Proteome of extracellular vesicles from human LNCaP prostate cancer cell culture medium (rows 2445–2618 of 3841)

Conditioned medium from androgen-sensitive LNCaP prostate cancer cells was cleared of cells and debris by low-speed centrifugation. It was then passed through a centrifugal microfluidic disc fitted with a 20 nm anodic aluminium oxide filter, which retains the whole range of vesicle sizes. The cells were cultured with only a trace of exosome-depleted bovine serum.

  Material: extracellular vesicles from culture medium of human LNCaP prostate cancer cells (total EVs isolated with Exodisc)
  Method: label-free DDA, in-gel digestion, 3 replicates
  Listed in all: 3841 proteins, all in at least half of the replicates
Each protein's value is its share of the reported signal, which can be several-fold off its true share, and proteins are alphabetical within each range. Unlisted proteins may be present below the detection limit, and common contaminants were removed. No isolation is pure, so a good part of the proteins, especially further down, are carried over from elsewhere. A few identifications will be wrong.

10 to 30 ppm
{"gene": "AADAT", "protein": "Kynurenine/alpha-aminoadipate aminotransferase, mitochondrial", "annotated in": "mitochondrion"}
{"gene": "AGO1", "protein": "Protein argonaute-1", "annotated in": "cytoplasm and p-body"}
{"gene": "AKAP8", "protein": "A-kinase anchor protein 8", "annotated in": "nucleus and nucleolus"}
{"gene": "AKT2", "protein": "RAC-beta serine/threonine-protein kinase", "annotated in": "cytoplasm and nucleus"}
{"gene": "ALDH1B1", "protein": "Aldehyde dehydrogenase X, mitochondrial", "annotated in": "mitochondrion"}
{"gene": "ALG13", "protein": "UDP-N-acetylglucosamine transferase subunit ALG13", "annotated in": "endoplasmic reticulum"}
{"gene": "ARL6IP1", "protein": "ADP-ribosylation factor-like protein 6-interacting protein 1", "annotated in": "endomembrane system and endoplasmic reticulum"}
{"gene": "ARPC5L", "protein": "Actin-related protein 2/3 complex subunit 5-like protein", "annotated in": "cytoplasm and cytoskeleton"}
{"gene": "ASCC3", "protein": "Activating signal cointegrator 1 complex subunit 3", "annotated in": "nucleus and cytoplasm"}
{"gene": "ATP1A3", "protein": "Sodium/potassium-transporting ATPase subunit alpha-3", "annotated in": "cell membrane"}
{"gene": "BCAT2", "protein": "Branched-chain-amino-acid aminotransferase, mitochondrial", "annotated in": "mitochondrion"}
{"gene": "BCLAF1", "protein": "Bcl-2-associated transcription factor 1", "annotated in": "cytoplasm and nucleus"}
{"gene": "BMI1", "protein": "Polycomb complex protein BMI-1", "annotated in": "nucleus and cytoplasm"}
{"gene": "BRAT1", "protein": "Integrator complex assembly factor BRAT1", "annotated in": "nucleus and cytoplasm"}
{"gene": "CAMK1", "protein": "Calcium/calmodulin-dependent protein kinase type 1", "annotated in": "cytoplasm and nucleus"}
{"gene": "CAPG", "protein": "Macrophage-capping protein", "annotated in": "nucleus and cytoplasm"}
{"gene": "CDC42BPA", "protein": "Serine/threonine-protein kinase MRCK alpha", "annotated in": "cytoplasm and cell projection"}
{"gene": "CDK9", "protein": "Cyclin-dependent kinase 9", "annotated in": "nucleus and cytoplasm"}
{"gene": "CERS2", "protein": "Ceramide synthase 2", "annotated in": "endoplasmic reticulum"}
{"gene": "CIP2A", "protein": "Protein CIP2A", "annotated in": "cytoplasm and chromosome"}
{"gene": "CNOT7", "protein": "CCR4-NOT transcription complex subunit 7", "annotated in": "nucleus and cytoplasm"}
{"gene": "COX20", "protein": "Cytochrome c oxidase assembly protein COX20, mitochondrial", "annotated in": "mitochondrion"}
{"gene": "CPQ", "protein": "Carboxypeptidase Q", "annotated in": "endoplasmic reticulum and Golgi"}
{"gene": "CSK", "protein": "Tyrosine-protein kinase CSK", "annotated in": "cytoplasm and cell membrane"}
{"gene": "CUL4A", "protein": "Cullin-4A", "annotated in": ""}
{"gene": "DDX50", "protein": "ATP-dependent RNA helicase DDX50", "annotated in": "nucleus and nucleolus"}
{"gene": "DDX56", "protein": "Probable ATP-dependent RNA helicase DDX56", "annotated in": "nucleus and nucleolus"}
{"gene": "DHCR7", "protein": "7-dehydrocholesterol reductase", "annotated in": "endoplasmic reticulum"}
{"gene": "DHX8", "protein": "ATP-dependent RNA helicase DHX8", "annotated in": "nucleus"}
{"gene": "DIS3", "protein": "Exosome complex exonuclease RRP44", "annotated in": "cytoplasm and nucleus"}
{"gene": "DNAJA3", "protein": "DnaJ homolog subfamily A member 3, mitochondrial", "annotated in": "mitochondrion and cytoplasm"}
{"gene": "DNAJB2", "protein": "DnaJ homolog subfamily B member 2", "annotated in": "cytoplasm and nucleus"}
{"gene": "DNAJC8", "protein": "DnaJ homolog subfamily C member 8", "annotated in": "nucleus"}
{"gene": "DOCK7", "protein": "Dedicator of cytokinesis protein 7", "annotated in": "cell projection and axon"}
{"gene": "DPH5", "protein": "Diphthine methyl ester synthase", "annotated in": ""}
{"gene": "EEFSEC", "protein": "Selenocysteine-specific elongation factor", "annotated in": "cytoplasm and nucleus"}
{"gene": "EIF4B", "protein": "Eukaryotic translation initiation factor 4B", "annotated in": ""}
{"gene": "EIPR1", "protein": "EARP and GARP complex-interacting protein 1", "annotated in": "Golgi"}
{"gene": "ENPP1", "protein": "Ectonucleotide pyrophosphatase/phosphodiesterase family member 1", "annotated in": "cell membrane and basolateral cell membrane"}
{"gene": "ERGIC2", "protein": "Endoplasmic reticulum-Golgi intermediate compartment protein 2", "annotated in": "endoplasmic reticulum and Golgi"}
{"gene": "ERLIN1", "protein": "Erlin-1", "annotated in": "endoplasmic reticulum"}
{"gene": "ETFDH", "protein": "Electron transfer flavoprotein-ubiquinone oxidoreductase, mitochondrial", "annotated in": "mitochondrion"}
{"gene": "EXOSC2", "protein": "Exosome complex component RRP4", "annotated in": "cytoplasm and nucleus"}
{"gene": "GMPR2", "protein": "GMP reductase 2", "annotated in": ""}
{"gene": "GSDMD", "protein": "Gasdermin-D", "annotated in": "cytoplasm and cytosol"}
{"gene": "GTF3C1", "protein": "General transcription factor 3C polypeptide 1", "annotated in": "nucleus"}
{"gene": "GTPBP1", "protein": "GTP-binding protein 1", "annotated in": "cytoplasm"}
{"gene": "HDHD3", "protein": "Haloacid dehalogenase-like hydrolase domain-containing protein 3", "annotated in": ""}
{"gene": "HMOX2", "protein": "Heme oxygenase 2", "annotated in": "microsome membrane and endoplasmic reticulum"}
{"gene": "HOOK2", "protein": "Protein Hook homolog 2", "annotated in": "cytoplasm and cytoskeleton"}
{"gene": "IRF2BPL", "protein": "Probable E3 ubiquitin-protein ligase IRF2BPL", "annotated in": "nucleus"}
{"gene": "ITCH", "protein": "E3 ubiquitin-protein ligase Itchy homolog", "annotated in": "cell membrane and cytoplasm"}
{"gene": "KDM3B", "protein": "Lysine-specific demethylase 3B", "annotated in": "nucleus"}
{"gene": "KIF1A", "protein": "Kinesin-like protein KIF1A", "annotated in": "cytoplasm and cytoskeleton"}
{"gene": "KIF2A", "protein": "Kinesin-like protein KIF2A", "annotated in": "cytoplasm and cytoskeleton"}
{"gene": "LARS2", "protein": "Leucine--tRNA ligase, mitochondrial", "annotated in": "mitochondrion"}
{"gene": "LDAH", "protein": "Lipid droplet-associated hydrolase", "annotated in": "lipid droplet and endoplasmic reticulum"}
{"gene": "LEMD3", "protein": "Inner nuclear membrane protein Man1", "annotated in": "nucleus"}
{"gene": "LIMA1", "protein": "LIM domain and actin-binding protein 1", "annotated in": "cytoplasm and cell junction"}
{"gene": "LIPA", "protein": "Lysosomal acid lipase/cholesteryl ester hydrolase", "annotated in": "lysosome"}
{"gene": "MAP2K4", "protein": "Dual specificity mitogen-activated protein kinase kinase 4", "annotated in": "cytoplasm and nucleus"}
{"gene": "MARK1", "protein": "Serine/threonine-protein kinase MARK1", "annotated in": "cell membrane and cytoplasm"}
{"gene": "METTL3", "protein": "N(6)-adenosine-methyltransferase catalytic subunit METTL3", "annotated in": "nucleus and cytoplasm"}
{"gene": "MRPL19", "protein": "Large ribosomal subunit protein bL19m", "annotated in": "mitochondrion"}
{"gene": "MRPL28", "protein": "Large ribosomal subunit protein bL28m", "annotated in": "mitochondrion"}
{"gene": "MRPS16", "protein": "Small ribosomal subunit protein bS16m", "annotated in": "mitochondrion"}
{"gene": "MTERF3", "protein": "Transcription termination factor 3, mitochondrial", "annotated in": "mitochondrion"}
{"gene": "MTHFD2", "protein": "Bifunctional methylenetetrahydrofolate dehydrogenase/cyclohydrolase, mitochondrial", "annotated in": "mitochondrion"}
{"gene": "MTM1", "protein": "Myotubularin", "annotated in": "cytoplasm and cell membrane"}
{"gene": "NAPG", "protein": "Gamma-soluble NSF attachment protein", "annotated in": "membrane and Golgi"}
{"gene": "NARS2", "protein": "Asparaginyl-tRNA synthetase", "annotated in": "mitochondrion"}
{"gene": "NDC1", "protein": "Nucleoporin NDC1", "annotated in": "nucleus and nuclear pore complex"}
{"gene": "NELFCD", "protein": "Negative elongation factor C/D", "annotated in": "nucleus"}
{"gene": "NMD3", "protein": "60S ribosomal export protein NMD3", "annotated in": "cytoplasm and nucleus"}
{"gene": "NOL10", "protein": "Nucleolar protein 10", "annotated in": "nucleus and nucleolus"}
{"gene": "NQO2", "protein": "Ribosyldihydronicotinamide dehydrogenase [quinone]", "annotated in": "cytoplasm"}
{"gene": "NT5C", "protein": "5'(3')-deoxyribonucleotidase, cytosolic type", "annotated in": "cytoplasm"}
{"gene": "NUP153", "protein": "Nuclear pore complex protein Nup153", "annotated in": "nucleus and nuclear pore complex"}
{"gene": "NUP50", "protein": "Nuclear pore complex protein Nup50", "annotated in": "nucleus and nuclear pore complex"}
{"gene": "NXN", "protein": "Nucleoredoxin", "annotated in": "cytoplasm and cytosol"}
{"gene": "OSBPL1A", "protein": "Oxysterol-binding protein-related protein 1", "annotated in": "late endosome"}
{"gene": "OXR1", "protein": "Oxidation resistance protein 1", "annotated in": "mitochondrion"}
{"gene": "PCDHGB5", "protein": "Protocadherin gamma-B5", "annotated in": "cell membrane"}
{"gene": "PLOD2", "protein": "Procollagen-lysine,2-oxoglutarate 5-dioxygenase 2", "annotated in": "rough endoplasmic reticulum membrane"}
{"gene": "PLRG1", "protein": "Pleiotropic regulator 1", "annotated in": "nucleus"}
{"gene": "PRKRA", "protein": "Interferon-inducible double-stranded RNA-dependent protein kinase activator A", "annotated in": "cytoplasm and perinuclear region"}
{"gene": "PSMB8", "protein": "Proteasome subunit beta type-8", "annotated in": "cytoplasm and nucleus"}
{"gene": "PTK2", "protein": "Focal adhesion kinase 1", "annotated in": "cell junction and focal adhesion"}
{"gene": "PUS7", "protein": "Pseudouridylate synthase 7 homolog", "annotated in": "nucleus"}
{"gene": "RABL6", "protein": "Rab-like protein 6", "annotated in": "cytoplasm and nucleus"}
{"gene": "RBM47", "protein": "RNA-binding protein 47", "annotated in": "nucleus and cytoplasm"}
{"gene": "RIC8A", "protein": "Chaperone Ric-8A", "annotated in": "cytoplasm and cell cortex"}
{"gene": "RPRD1B", "protein": "Regulation of nuclear pre-mRNA domain-containing protein 1B", "annotated in": "nucleus"}
{"gene": "RPS6KA5", "protein": "Ribosomal protein S6 kinase alpha-5", "annotated in": "nucleus and cytoplasm"}
{"gene": "RRAGC", "protein": "Ras-related GTP-binding protein C", "annotated in": "cytoplasm and nucleus"}
{"gene": "RRAS2", "protein": "Ras-related protein R-Ras2", "annotated in": "cell membrane and Golgi"}
{"gene": "SEC11A", "protein": "Signal peptidase complex catalytic subunit SEC11A", "annotated in": "endoplasmic reticulum"}
{"gene": "SEH1L", "protein": "Nucleoporin SEH1", "annotated in": "chromosome and centromere"}
{"gene": "SGPL1", "protein": "Sphingosine-1-phosphate lyase 1", "annotated in": "endoplasmic reticulum"}
{"gene": "SGTA", "protein": "Small glutamine-rich tetratricopeptide repeat-containing protein alpha", "annotated in": "cytoplasm and nucleus"}
{"gene": "SIGIRR", "protein": "Single Ig IL-1-related receptor", "annotated in": "membrane"}
{"gene": "SIN3A", "protein": "Paired amphipathic helix protein Sin3a", "annotated in": "nucleus and nucleolus"}
{"gene": "SMARCB1", "protein": "SWI/SNF-related matrix-associated actin-dependent regulator of chromatin subfamily B member 1", "annotated in": "nucleus"}
{"gene": "SMARCC1", "protein": "SWI/SNF complex subunit SMARCC1", "annotated in": "nucleus and cytoplasm"}
{"gene": "SMYD3", "protein": "Histone-lysine N-methyltransferase SMYD3", "annotated in": "cytoplasm and nucleus"}
{"gene": "SPCS3", "protein": "Signal peptidase complex subunit 3", "annotated in": "endoplasmic reticulum"}
{"gene": "SPRYD4", "protein": "SPRY domain-containing protein 4", "annotated in": ""}
{"gene": "STAT2", "protein": "Signal transducer and activator of transcription 2", "annotated in": "cytoplasm and nucleus"}
{"gene": "SUMF1", "protein": "Formylglycine-generating enzyme", "annotated in": "endoplasmic reticulum"}
{"gene": "TBC1D23", "protein": "TBC1 domain family member 23", "annotated in": "Golgi and cytoplasmic vesicle"}
{"gene": "TBL2", "protein": "Transducin beta-like protein 2", "annotated in": ""}
{"gene": "TCEA1", "protein": "Transcription elongation factor A protein 1", "annotated in": "nucleus"}
{"gene": "TIAL1", "protein": "Nucleolysin TIAR", "annotated in": "nucleus and cytoplasm"}
{"gene": "TMEM126A", "protein": "Transmembrane protein 126A", "annotated in": "mitochondrion"}
{"gene": "TMEM30A", "protein": "Cell cycle control protein 50A", "annotated in": "membrane and cell membrane"}
{"gene": "TMX1", "protein": "Thioredoxin-related transmembrane protein 1", "annotated in": "endoplasmic reticulum and mitochondrion"}
{"gene": "TOR3A", "protein": "Torsin-3A", "annotated in": "cytoplasm and endoplasmic reticulum"}
{"gene": "TRAPPC4", "protein": "Trafficking protein particle complex subunit 4", "annotated in": "postsynaptic cell membrane and Golgi"}
{"gene": "TRIM4", "protein": "E3 ubiquitin-protein ligase TRIM4", "annotated in": "cytoplasm"}
{"gene": "TRMT10C", "protein": "tRNA methyltransferase 10 homolog C", "annotated in": "mitochondrion"}
{"gene": "TRMT112", "protein": "Multifunctional methyltransferase subunit TRM112-like protein", "annotated in": "nucleus and nucleoplasm"}
{"gene": "UBE2Q1", "protein": "Ubiquitin-conjugating enzyme E2 Q1", "annotated in": "nucleus and cell projection"}
{"gene": "UPF2", "protein": "Regulator of nonsense transcripts 2", "annotated in": "cytoplasm and perinuclear region"}
{"gene": "VPS16", "protein": "Vacuolar protein sorting-associated protein 16 homolog", "annotated in": "late endosome membrane and lysosome"}
{"gene": "VPS45", "protein": "Vacuolar protein sorting-associated protein 45", "annotated in": "Golgi and endosome membrane"}
{"gene": "VTA1", "protein": "Vacuolar protein sorting-associated protein VTA1 homolog", "annotated in": "cytoplasm and endosome membrane"}
{"gene": "VWA8", "protein": "von Willebrand factor A domain-containing protein 8", "annotated in": "mitochondrion and peroxisome"}
{"gene": "WARS2", "protein": "Tryptophan--tRNA ligase, mitochondrial", "annotated in": "mitochondrion"}
{"gene": "WDR12", "protein": "Ribosome biogenesis protein WDR12", "annotated in": "nucleus and nucleolus"}
{"gene": "WNK1", "protein": "Serine/threonine-protein kinase WNK1", "annotated in": "cytoplasm and nucleus"}
{"gene": "WRNIP1", "protein": "ATPase WRNIP1", "annotated in": "nucleus and cytoplasm"}
{"gene": "YKT6", "protein": "Synaptobrevin homolog YKT6", "annotated in": "cytoplasm and cytosol"}
{"gene": "ZC3H15", "protein": "Zinc finger CCCH domain-containing protein 15", "annotated in": "cytoplasm and nucleus"}

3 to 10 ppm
{"symbol": "ADD1", "name": "Alpha-adducin", "annotated in": "cytoplasm and cytoskeleton"}
{"symbol": "AKAP1", "name": "A-kinase anchor protein 1, mitochondrial", "annotated in": "mitochondrion"}
{"symbol": "AKR1C2", "name": "Aldo-keto reductase family 1 member C2", "annotated in": "cytoplasm and cytosol"}
{"symbol": "ARHGEF1", "name": "Rho guanine nucleotide exchange factor 1", "annotated in": "cytoplasm and membrane"}
{"symbol": "ARRB1", "name": "Beta-arrestin-1", "annotated in": "cytoplasm and nucleus"}
{"symbol": "ATPAF2", "name": "ATP synthase mitochondrial F1 complex assembly factor 2", "annotated in": "mitochondrion"}
{"symbol": "BRCC3", "name": "Lys-63-specific deubiquitinase BRCC36", "annotated in": "nucleus and cytoplasm"}
{"symbol": "CFAP20", "name": "Cilia- and flagella-associated protein 20", "annotated in": "nucleus and cytoplasm"}
{"symbol": "CHDH", "name": "Choline dehydrogenase, mitochondrial", "annotated in": "mitochondrion"}
{"symbol": "CYB5B", "name": "Cytochrome b5 type B", "annotated in": "mitochondrion"}
{"symbol": "DBR1", "name": "Lariat debranching enzyme", "annotated in": "nucleus"}
{"symbol": "ERCC4", "name": "DNA repair endonuclease XPF", "annotated in": "nucleus and chromosome"}
{"symbol": "ETHE1", "name": "Persulfide dioxygenase ETHE1, mitochondrial", "annotated in": "cytoplasm and nucleus"}
{"symbol": "EXOSC7", "name": "Exosome complex component RRP42", "annotated in": "nucleus and nucleolus"}
{"symbol": "GPM6B", "name": "Neuronal membrane glycoprotein M6-b", "annotated in": "cell membrane"}
{"symbol": "GTF2F2", "name": "General transcription factor IIF subunit 2", "annotated in": "nucleus"}
{"symbol": "HDHD5", "name": "Haloacid dehalogenase-like hydrolase domain-containing 5", "annotated in": ""}
{"symbol": "HIF1AN", "name": "Hypoxia-inducible factor 1-alpha inhibitor", "annotated in": "nucleus and cytoplasm"}
{"symbol": "LCMT1", "name": "Leucine carboxyl methyltransferase 1", "annotated in": ""}
{"symbol": "MAP7", "name": "Ensconsin", "annotated in": "cytoplasm and perinuclear region"}
{"symbol": "MPZL2", "name": "Myelin protein zero-like protein 2", "annotated in": "membrane"}
{"symbol": "NCAPD2", "name": "Condensin complex subunit 1", "annotated in": "nucleus and cytoplasm"}
{"symbol": "NDUFAF1", "name": "Complex I intermediate-associated protein 30, mitochondrial", "annotated in": "mitochondrion"}
{"symbol": "NUDCD3", "name": "NudC domain-containing protein 3", "annotated in": ""}
{"symbol": "PANK4", "name": "4'-phosphopantetheine phosphatase", "annotated in": "cytoplasm"}
{"symbol": "PAPOLA", "name": "Poly(A) polymerase alpha", "annotated in": "cytoplasm and nucleus"}
{"symbol": "PIR", "name": "Pirin", "annotated in": "nucleus and cytoplasm"}
{"symbol": "PSMB9", "name": "Proteasome subunit beta type-9", "annotated in": "cytoplasm and nucleus"}
{"symbol": "PSMG3", "name": "Proteasome assembly chaperone 3", "annotated in": ""}
{"symbol": "RAB23", "name": "Ras-related protein Rab-23", "annotated in": "cell membrane and cytoplasm"}
{"symbol": "RFC3", "name": "Replication factor C subunit 3", "annotated in": "nucleus"}
{"symbol": "RNASE4", "name": "Ribonuclease 4", "annotated in": "secreted"}
{"symbol": "RNF10", "name": "E3 ubiquitin-protein ligase RNF10", "annotated in": "cytoplasm and nucleus"}
{"symbol": "RNMT", "name": "mRNA cap guanine-N(7) methyltransferase", "annotated in": "nucleus"}
{"symbol": "RRP1B", "name": "Ribosomal RNA processing protein 1 homolog B", "annotated in": "nucleus and nucleolus"}
{"symbol": "SCCPDH", "name": "Saccharopine dehydrogenase-like oxidoreductase", "annotated in": ""}
{"symbol": "SPATA20", "name": "Spermatogenesis-associated protein 20", "annotated in": "secreted"}
{"symbol": "SRP14", "name": "Signal recognition particle 14 kDa protein", "annotated in": "cytoplasm"}
{"symbol": "TM9SF3", "name": "Transmembrane 9 superfamily member 3", "annotated in": "membrane"}
{"symbol": "UFSP2", "name": "Ufm1-specific protease 2", "annotated in": "endoplasmic reticulum and cytoplasm"}
{"symbol": "YLPM1", "name": "YLP motif-containing protein 1", "annotated in": "nucleus"}